== Rattus norvegicus Glyceraldehyde 3-phosphate dehydrogenase NAD(P) binding domain-containing protein (ENSRNOG00000065048) [D3ZEN2] ==

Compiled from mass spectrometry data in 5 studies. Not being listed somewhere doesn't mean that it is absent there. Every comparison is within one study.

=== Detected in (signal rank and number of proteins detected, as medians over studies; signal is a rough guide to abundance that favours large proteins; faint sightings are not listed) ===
- bone marrow mesenchymal stromal cells  no. 81 of 7300 (1 study)
- blood  no. 84 of 1400 (1 study)
- skeletal muscle  no. 530 of 3400 (1 study)
- lung  no. 1400 of 7600 (2 studies, 17 to 2700)
- kidney  no. 2500 of 5100 (1 study)
- NR8383 cells  no. 3500 of 6000 (1 study)
- testis  no. 3500 of 5600 (1 study)

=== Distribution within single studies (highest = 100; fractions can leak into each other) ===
- skeletal muscle 100, kidney 15, lung 12, testis 8

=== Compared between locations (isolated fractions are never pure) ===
- Rattus norvegicus | leg muscle vs kidney | 7.4-fold higher (n=4)